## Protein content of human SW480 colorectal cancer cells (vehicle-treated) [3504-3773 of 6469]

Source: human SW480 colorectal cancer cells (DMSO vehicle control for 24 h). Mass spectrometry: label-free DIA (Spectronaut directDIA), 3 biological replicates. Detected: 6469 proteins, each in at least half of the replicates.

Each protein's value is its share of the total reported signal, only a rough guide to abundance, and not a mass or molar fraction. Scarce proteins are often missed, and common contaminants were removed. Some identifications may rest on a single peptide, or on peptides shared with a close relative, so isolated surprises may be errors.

| gene name | description | share (ppm) | seen in |
| --- | --- | --- | --- |
| ZDHHC13 | Palmitoyltransferase ZDHHC13 | 30 | 3/3 |
| UBASH3B | Ubiquitin-associated and SH3 domain-containing protein B | 30 | 3/3 |
| HOOK3 | Protein Hook homolog 3 | 30 | 3/3 |
| CRYZL1 | Quinone oxidoreductase-like protein 1 | 30 | 3/3 |
| ZGPAT | Zinc finger CCCH-type with G patch domain-containing protein | 30 | 3/3 |
| KIAA0930 | Uncharacterized protein KIAA0930 | 30 | 3/3 |
| SYNE2 | Nesprin-2 | 30 | 3/3 |
| POGLUT3 | Protein O-glucosyltransferase 3 | 30 | 3/3 |
| RAB24 | Ras-related protein Rab-24 | 30 | 3/3 |
| NUDT16L1 | Tudor-interacting repair regulator protein | 30 | 3/3 |
| HECTD3 | E3 ubiquitin-protein ligase HECTD3 | 30 | 3/3 |
| RCOR1 | REST corepressor 1 | 30 | 3/3 |
| RPIA | Ribose-5-phosphate isomerase | 30 | 3/3 |
| MFN2 | Mitofusin-2 | 30 | 3/3 |
| NPTN | Neuroplastin | 30 | 3/3 |
| DDX20 | Probable ATP-dependent RNA helicase DDX20 | 30 | 3/3 |
| EPS15L1 | Epidermal growth factor receptor substrate 15-like 1 | 30 | 3/3 |
| THUMPD1 | THUMP domain-containing protein 1 | 30 | 3/3 |
| PSMG3 | Proteasome assembly chaperone 3 | 30 | 3/3 |
| CTH | Cystathionine gamma-lyase | 30 | 3/3 |
| DOCK7 | Dedicator of cytokinesis protein 7 | 30 | 3/3 |
| MED18 | Mediator of RNA polymerase II transcription subunit 18 | 30 | 3/3 |
| GTF3C2 | General transcription factor 3C polypeptide 2 | 30 | 3/3 |
| FHOD1 | FH1/FH2 domain-containing protein 1 | 30 | 3/3 |
| TMTC3 | Protein O-mannosyl-transferase TMTC3 | 30 | 3/3 |
| GPX8 | Probable glutathione peroxidase 8 | 30 | 3/3 |
| NIPSNAP3A | Protein NipSnap homolog 3A | 30 | 3/3 |
| KLHL25 | Kelch-like protein 25 | 30 | 3/3 |
| TRAPPC1 | Trafficking protein particle complex subunit 1 | 30 | 3/3 |
| SDF4 | 45 kDa calcium-binding protein | 30 | 3/3 |
| SPC25 | Kinetochore protein Spc25 | 30 | 3/3 |
| OVCA2 | Esterase OVCA2 | 30 | 3/3 |
| PROSER2 | Proline and serine-rich protein 2 | 30 | 3/3 |
| NOP9 | Nucleolar protein 9 | 30 | 3/3 |
| INCENP | Inner centromere protein | 30 | 2/3 |
| NEDD4L | E3 ubiquitin-protein ligase NEDD4-like | 30 | 3/3 |
| ISOC2 | Isochorismatase domain-containing protein 2 | 30 | 3/3 |
| HERC2 | E3 ubiquitin-protein ligase HERC2 | 30 | 3/3 |
| TLE5 | TLE family member 5 | 30 | 3/3 |
| UTP4 | U3 small nucleolar RNA-associated protein 4 homolog | 30 | 3/3 |
| TRUB2 | Pseudouridylate synthase TRUB2, mitochondrial | 30 | 2/3 |
| VAMP7 | Vesicle-associated membrane protein 7 | 30 | 3/3 |
| MLH1 | DNA mismatch repair protein Mlh1 | 30 | 3/3 |
| RAD51C | DNA repair protein RAD51 homolog 3 | 30 | 3/3 |
| GOLGA3 | Golgin subfamily A member 3 | 29 | 3/3 |
| ITSN1 | Intersectin-1 | 29 | 3/3 |
| CD2BP2 | CD2 antigen cytoplasmic tail-binding protein 2 | 29 | 3/3 |
| SCPEP1 | Retinoid-inducible serine carboxypeptidase | 29 | 3/3 |
| HAUS2 | HAUS augmin-like complex subunit 2 | 29 | 3/3 |
| PXN | Paxillin | 29 | 3/3 |
| PAN3 | PAN2-PAN3 deadenylation complex subunit PAN3 | 29 | 3/3 |
| ARHGEF12 | Rho guanine nucleotide exchange factor 12 | 29 | 3/3 |
| KIF13A | Kinesin-like protein KIF13A | 29 | 3/3 |
| HGH1 | Protein HGH1 homolog | 29 | 3/3 |
| STX5 | Syntaxin-5 | 29 | 3/3 |
| RRP8 | Ribosomal RNA-processing protein 8 | 29 | 3/3 |
| GCC2 | GRIP and coiled-coil domain-containing protein 2 | 29 | 3/3 |
| DPH2 | 2-(3-amino-3-carboxypropyl)histidine synthase subunit 2 | 29 | 3/3 |
| FN3KRP | Ketosamine-3-kinase | 29 | 3/3 |
| ADAM9 | Disintegrin and metalloproteinase domain-containing protein 9 | 29 | 3/3 |
| HELZ2 | 3'-5' exoribonuclease HELZ2 | 29 | 3/3 |
| AP3M2 | AP-3 complex subunit mu-2 | 29 | 3/3 |
| SETD7 | Histone-lysine N-methyltransferase SETD7 | 29 | 3/3 |
| WTAP | Pre-mRNA-splicing regulator WTAP | 29 | 3/3 |
| FNBP1 | Formin-binding protein 1 | 29 | 3/3 |
| NFKB1 | Nuclear factor NF-kappa-B p105 subunit | 29 | 3/3 |
| UVRAG | UV radiation resistance-associated gene protein | 29 | 3/3 |
| CCDC186 | Coiled-coil domain-containing protein 186 | 29 | 3/3 |
| WDR48 | WD repeat-containing protein 48 | 29 | 3/3 |
| ASL | Argininosuccinate lyase | 29 | 3/3 |
| SMARCD2 | SWI/SNF-related matrix-associated actin-dependent regulator of chromatin subfamily D member 2 | 29 | 3/3 |
| CPT1A | Carnitine O-palmitoyltransferase 1, liver isoform | 29 | 3/3 |
| MRPL46 | Large ribosomal subunit protein mL46 | 29 | 3/3 |
| GTF2H4 | General transcription factor IIH subunit 4 | 29 | 3/3 |
| EIF4G3 | Eukaryotic translation initiation factor 4 gamma 3 | 29 | 3/3 |
| DIP2B | Disco-interacting protein 2 homolog B | 29 | 3/3 |
| ESF1 | ESF1 homolog | 29 | 3/3 |
| DDX11L8 | Putative ATP-dependent DNA helicase DDX11-like protein 8 | 29 | 3/3 |
| BOLA3 | BolA-like protein 3 | 29 | 3/3 |
| NCAPG2 | Condensin-2 complex subunit G2 | 29 | 3/3 |
| FTO | Alpha-ketoglutarate-dependent dioxygenase FTO | 29 | 3/3 |
| PARP4 | Protein mono-ADP-ribosyltransferase PARP4 | 29 | 3/3 |
| PICK1 | PRKCA-binding protein | 29 | 3/3 |
| PI4K2A | Phosphatidylinositol 4-kinase type 2-alpha | 29 | 3/3 |
| ZNF579 | Zinc finger protein 579 | 29 | 3/3 |
| HTT | Huntingtin | 29 | 3/3 |
| PKP3 | Plakophilin-3 | 29 | 2/3 |
| AKAP8L | A-kinase anchor protein 8-like | 29 | 3/3 |
| ZNF330 | Zinc finger protein 330 | 29 | 3/3 |
| SMS | Spermine synthase | 29 | 3/3 |
| KCT2 | Keratinocyte-associated transmembrane protein 2 | 29 | 3/3 |
| PML | Protein PML | 29 | 3/3 |
| MGME1 | Mitochondrial genome maintenance exonuclease 1 | 29 | 3/3 |
| FANCI | Fanconi anemia group I protein | 29 | 3/3 |
| USP4 | Ubiquitin carboxyl-terminal hydrolase 4 | 29 | 3/3 |
| TSEN34 | tRNA-splicing endonuclease subunit Sen34 | 29 | 3/3 |
| UQCRB | Cytochrome b-c1 complex subunit 7 | 29 | 2/3 |
| PDXDC1 | Pyridoxal-dependent decarboxylase domain-containing protein 1 | 29 | 3/3 |
| MID1 | E3 ubiquitin-protein ligase Midline-1 | 29 | 3/3 |
| ARPIN | Arpin | 29 | 3/3 |
| HIBADH | 3-hydroxyisobutyrate dehydrogenase, mitochondrial | 29 | 3/3 |
| FXR2 | RNA-binding protein FXR2 | 29 | 3/3 |
| ATG9A | Autophagy-related protein 9A | 29 | 3/3 |
| CSTF1 | Cleavage stimulation factor subunit 1 | 29 | 3/3 |
| AKAP1 | A-kinase anchor protein 1, mitochondrial | 29 | 3/3 |
| VMA21 | Vacuolar ATPase assembly integral membrane protein VMA21 | 29 | 2/3 |
| PPIE | Peptidyl-prolyl cis-trans isomerase E | 29 | 3/3 |
| TRAF3 | TNF receptor-associated factor 3 | 29 | 3/3 |
| NT5C3A | Cytosolic 5'-nucleotidase 3A | 29 | 3/3 |
| PPIP5K2 | Inositol hexakisphosphate and diphosphoinositol-pentakisphosphate kinase 2 | 29 | 3/3 |
| ZWINT | Outer kinetochore KNL1 complex subunit ZWINT | 29 | 3/3 |
| PMS2 | Mismatch repair endonuclease PMS2 | 29 | 3/3 |
| P2RX4 | P2X purinoceptor 4 | 29 | 3/3 |
| GLMP | Glycosylated lysosomal membrane protein | 29 | 2/3 |
| TRMT1 | tRNA (guanine(26)-N(2))-dimethyltransferase | 29 | 3/3 |
| APOBEC3G | DNA dC->dU-editing enzyme APOBEC-3G | 29 | 2/3 |
| STARD7 | StAR-related lipid transfer protein 7, mitochondrial | 29 | 3/3 |
| SLC39A8 | Metal cation symporter ZIP8 | 29 | 2/3 |
| CCNB2 | G2/mitotic-specific cyclin-B2 | 29 | 3/3 |
| TIMELESS | Protein timeless homolog | 29 | 3/3 |
| AFDN | Afadin | 29 | 3/3 |
| SLC7A6 | Y+L amino acid transporter 2 | 29 | 3/3 |
| WDR6 | tRNA (34-2'-O)-methyltransferase regulator WDR6 | 29 | 3/3 |
| SAR1B | Small COPII coat GTPase SAR1B | 29 | 3/3 |
| MALT1 | Mucosa-associated lymphoid tissue lymphoma translocation protein 1 | 29 | 3/3 |
| PIP4K2C | Phosphatidylinositol 5-phosphate 4-kinase type-2 gamma | 29 | 3/3 |
| CAB39 | Calcium-binding protein 39 | 29 | 3/3 |
| DNAAF10 | Dynein axonemal assembly factor 10 | 29 | 3/3 |
| STAT5B | Signal transducer and activator of transcription 5B | 29 | 3/3 |
| BLOC1S1 | Biogenesis of lysosome-related organelles complex 1 subunit 1 | 29 | 3/3 |
| GLYR1 | Cytokine-like nuclear factor N-PAC | 29 | 3/3 |
| ARIH2 | E3 ubiquitin-protein ligase ARIH2 | 28 | 3/3 |
| FTSJ1 | tRNA (cytidine(32)/guanosine(34)-2'-O)-methyltransferase | 28 | 3/3 |
| TAF6L | TAF6-like RNA polymerase II p300/CBP-associated factor-associated factor 65 kDa subunit 6L | 28 | 3/3 |
| GHDC | GH3 domain-containing protein | 28 | 3/3 |
| PRKAA2 | 5'-AMP-activated protein kinase catalytic subunit alpha-2 | 28 | 3/3 |
| FRA10AC1 | Protein FRA10AC1 | 28 | 3/3 |
| FSAF1 | 40S small subunit processome assembly factor 1 | 28 | 3/3 |
| U3KQP1 | Asparagine synthetase domain-containing protein 1 | 28 | 3/3 |
| PRKACG | cAMP-dependent protein kinase catalytic subunit gamma | 28 | 3/3 |
| IPO11 | Importin-11 | 28 | 3/3 |
| SUN1 | SUN domain-containing protein 1 | 28 | 3/3 |
| WDR75 | WD repeat-containing protein 75 | 28 | 3/3 |
| FPGS | Folylpolyglutamate synthase, mitochondrial | 28 | 3/3 |
| MED4 | Mediator of RNA polymerase II transcription subunit 4 | 28 | 3/3 |
| PPP6R1 | Serine/threonine-protein phosphatase 6 regulatory subunit 1 | 28 | 3/3 |
| HJURP | Holliday junction recognition protein | 28 | 2/3 |
| CENPF | Centromere protein F | 28 | 3/3 |
| NFIA | Nuclear factor 1 A-type | 28 | 3/3 |
| ZNF593 | Zinc finger protein 593 | 28 | 3/3 |
| PELO | Protein pelota homolog | 28 | 3/3 |
| BRD2 | Bromodomain-containing protein 2 | 28 | 3/3 |
| ARG2 | Arginase-2, mitochondrial | 28 | 3/3 |
| RBMS1 | RNA-binding motif, single-stranded-interacting protein 1 | 28 | 3/3 |
| PPP2R5A | Serine/threonine-protein phosphatase 2A 56 kDa regulatory subunit alpha isoform | 28 | 3/3 |
| STX18 | Syntaxin-18 | 28 | 3/3 |
| CHD8 | Chromodomain-helicase-DNA-binding protein 8 | 28 | 3/3 |
| NUDCD3 | NudC domain-containing protein 3 | 28 | 3/3 |
| ASPSCR1 | Tether containing UBX domain for GLUT4 | 28 | 3/3 |
| GPALPP1 | GPALPP motifs-containing protein 1 | 28 | 3/3 |
| SLC39A14 | Metal cation symporter ZIP14 | 28 | 3/3 |
| BOD1L1 | Biorientation of chromosomes in cell division protein 1-like 1 | 28 | 3/3 |
| CYSTM1 | Cysteine-rich and transmembrane domain-containing protein 1 | 28 | 2/3 |
| ENOPH1 | Enolase-phosphatase E1 | 28 | 3/3 |
| COMMD1 | COMM domain-containing protein 1 | 28 | 3/3 |
| FAM83H | Protein FAM83H | 28 | 3/3 |
| TRAPPC2L | Trafficking protein particle complex subunit 2-like protein | 28 | 3/3 |
| TRIM4 | E3 ubiquitin-protein ligase TRIM4 | 28 | 3/3 |
| ARFGEF1 | Brefeldin A-inhibited guanine nucleotide-exchange protein 1 | 28 | 3/3 |
| C8orf82 | UPF0598 protein C8orf82 | 28 | 3/3 |
| GPSM2 | G-protein-signaling modulator 2 | 28 | 3/3 |
| TMEM9 | Proton-transporting V-type ATPase complex assembly regulator TMEM9 | 28 | 3/3 |
| RNF14 | E3 ubiquitin-protein ligase RNF14 | 28 | 3/3 |
| DAGLB | Diacylglycerol lipase-beta | 28 | 3/3 |
| MDN1 | Midasin | 28 | 3/3 |
| METTL5 | rRNA N(6)-adenosine-methyltransferase METTL5 | 28 | 3/3 |
| SUPT4H1 | Transcription elongation factor SPT4 | 28 | 2/3 |
| CCDC59 | Thyroid transcription factor 1-associated protein 26 | 28 | 3/3 |
| SLC35F2 | Solute carrier family 35 member F2 | 28 | 3/3 |
| RNF213 | E3 ubiquitin-protein ligase RNF213 | 28 | 3/3 |
| AGO1 | Protein argonaute-1 | 28 | 3/3 |
| CLK3 | Dual specificity protein kinase CLK3 | 28 | 3/3 |
| GTF2A1 | Transcription initiation factor IIA subunit 1 | 28 | 2/3 |
| NME7 | Nucleoside diphosphate kinase homolog 7 | 28 | 3/3 |
| PGM2L1 | Glucose 1,6-bisphosphate synthase | 28 | 3/3 |
| SAP130 | Histone deacetylase complex subunit SAP130 | 28 | 3/3 |
| NOL8 | Nucleolar protein 8 | 28 | 3/3 |
| EPOP | Elongin BC and Polycomb repressive complex 2-associated protein | 28 | 2/3 |
| KAT8 | Histone acetyltransferase KAT8 | 28 | 3/3 |
| BNIP1 | Vesicle transport protein SEC20 | 28 | 3/3 |
| CTU2 | Cytoplasmic tRNA 2-thiolation protein 2 | 28 | 3/3 |
| GALNT6 | Polypeptide N-acetylgalactosaminyltransferase 6 | 28 | 2/3 |
| MYO1E | Unconventional myosin-Ie | 28 | 3/3 |
| ENSA | Alpha-endosulfine | 28 | 2/3 |
| PPP1R9B | Neurabin-2 | 28 | 3/3 |
| ETNK1 | Ethanolamine kinase 1 | 28 | 3/3 |
| ZCCHC8 | Zinc finger CCHC domain-containing protein 8 | 28 | 3/3 |
| NELFCD | Negative elongation factor C/D | 28 | 3/3 |
| ATG16L1 | Autophagy-related protein 16-1 | 28 | 3/3 |
| AMDHD2 | N-acetylglucosamine-6-phosphate deacetylase | 28 | 3/3 |
| SKA2 | Spindle and kinetochore-associated protein 2 | 28 | 3/3 |
| SCAF11 | Protein SCAF11 | 28 | 3/3 |
| ARMCX3 | Armadillo repeat-containing X-linked protein 3 | 28 | 3/3 |
| BDH1 | D-beta-hydroxybutyrate dehydrogenase, mitochondrial | 28 | 3/3 |
| NDUFS4 | NADH dehydrogenase [ubiquinone] iron-sulfur protein 4, mitochondrial | 28 | 3/3 |
| UBA5 | Ubiquitin-like modifier-activating enzyme 5 | 28 | 3/3 |
| TPRKB | EKC/KEOPS complex subunit TPRKB | 28 | 3/3 |
| TEAD4 | Transcriptional enhancer factor TEF-3 | 28 | 3/3 |
| NDRG3 | Protein NDRG3 | 28 | 3/3 |
| CCDC25 | Coiled-coil domain-containing protein 25 | 28 | 3/3 |
| SYAP1 | Synapse-associated protein 1 | 28 | 3/3 |
| FBXO3 | F-box only protein 3 | 27 | 3/3 |
| COX15 | Heme A synthase COX15 | 27 | 3/3 |
| WASHC2C | WASH complex subunit 2C | 27 | 3/3 |
| B4GALT5 | Beta-1,4-galactosyltransferase 5 | 27 | 3/3 |
| GLIPR2 | Golgi-associated plant pathogenesis-related protein 1 | 27 | 3/3 |
| PARVA | Alpha-parvin | 27 | 3/3 |
| LARP7 | La-related protein 7 | 27 | 3/3 |
| INTS8 | Integrator complex subunit 8 | 27 | 3/3 |
| ELOVL5 | Very long chain fatty acid elongase 5 | 27 | 2/3 |
| FAHD1 | Oxaloacetate tautomerase FAHD1, mitochondrial | 27 | 3/3 |
| BPNT2 | Golgi-resident adenosine 3',5'-bisphosphate 3'-phosphatase | 27 | 3/3 |
| CCDC43 | Coiled-coil domain-containing protein 43 | 27 | 3/3 |
| DHRS7B | Dehydrogenase/reductase SDR family member 7B | 27 | 3/3 |
| WBP4 | WW domain-binding protein 4 | 27 | 3/3 |
| MRFAP1 | MORF4 family-associated protein 1 | 27 | 3/3 |
| ZDHHC20 | Palmitoyltransferase ZDHHC20 | 27 | 3/3 |
| USP13 | Ubiquitin carboxyl-terminal hydrolase 13 | 27 | 3/3 |
| SYT1 | Synaptotagmin-1 | 27 | 3/3 |
| SCAF1 | Splicing factor, arginine/serine-rich 19 | 27 | 3/3 |
| UNC119 | Protein unc-119 homolog A | 27 | 3/3 |
| DVL2 | Segment polarity protein dishevelled homolog DVL-2 | 27 | 3/3 |
| SMG6 | Telomerase-binding protein EST1A | 27 | 3/3 |
| AP3M1 | AP-3 complex subunit mu-1 | 27 | 3/3 |
| SEPHS2 | Selenide, water dikinase 2 | 27 | 3/3 |
| MRPL20 | Large ribosomal subunit protein bL20m | 27 | 3/3 |
| NDC80 | Kinetochore protein NDC80 homolog | 27 | 3/3 |
| DPYSL4 | Dihydropyrimidinase-related protein 4 | 27 | 3/3 |
| UNC13D | Protein unc-13 homolog D | 27 | 3/3 |
| OBSL1 | Obscurin-like protein 1 | 27 | 3/3 |
| PRKRIP1 | PRKR-interacting protein 1 | 27 | 3/3 |
| DLG4 | Disks large homolog 4 | 27 | 3/3 |
| KLHDC4 | Kelch domain-containing protein 4 | 27 | 3/3 |
| ALG10 | Dol-P-Glc:Glc(2)Man(9)GlcNAc(2)-PP-Dol alpha-1,2-glucosyltransferase | 27 | 3/3 |
| VPS28 | Vacuolar protein sorting-associated protein 28 homolog | 27 | 3/3 |
| TARBP2 | RISC-loading complex subunit TARBP2 | 27 | 3/3 |
| ARRB1 | Beta-arrestin-1 | 27 | 3/3 |
| MRPL35 | Large ribosomal subunit protein bL35m | 27 | 3/3 |
| RBM42 | RNA-binding protein 42 | 27 | 3/3 |
| ATP6AP2 | Renin receptor | 27 | 3/3 |
| CARD9 | Caspase recruitment domain-containing protein 9 | 27 | 3/3 |
| SLC46A3 | Lysosomal proton-coupled steroid conjugate and bile acid symporter SLC46A3 | 27 | 2/3 |
| SSH3 | Protein phosphatase Slingshot homolog 3 | 27 | 3/3 |
| QNG1 | Queuosine 5'-phosphate N-glycosylase/hydrolase | 27 | 3/3 |
| SLC17A5 | Sialin | 27 | 3/3 |
| TPX2 | Targeting protein for Xklp2 | 27 | 3/3 |
| UBE2R2 | Ubiquitin-conjugating enzyme E2 R2 | 27 | 2/3 |
| COG6 | Conserved oligomeric Golgi complex subunit 6 | 27 | 3/3 |
| MRC2 | C-type mannose receptor 2 | 27 | 3/3 |
| CYC1 | Cytochrome c1, heme protein, mitochondrial | 27 | 3/3 |
| NOL4L | Nucleolar protein 4-like | 27 | 3/3 |
| UCHL3 | Ubiquitin carboxyl-terminal hydrolase isozyme L3 | 27 | 3/3 |
| BRCA1 | Breast cancer type 1 susceptibility protein | 27 | 2/3 |
| RBX1 | E3 ubiquitin-protein ligase RBX1 | 27 | 3/3 |
| WDR11 | WD repeat-containing protein 11 | 27 | 3/3 |
| HAUS4 | HAUS augmin-like complex subunit 4 | 27 | 3/3 |
| VPS13C | Intermembrane lipid transfer protein VPS13C | 27 | 3/3 |
| KYAT1 | Kynurenine--oxoglutarate transaminase 1 | 27 | 3/3 |
| POGLUT2 | Protein O-glucosyltransferase 2 | 27 | 3/3 |
| MED20 | Mediator of RNA polymerase II transcription subunit 20 | 27 | 3/3 |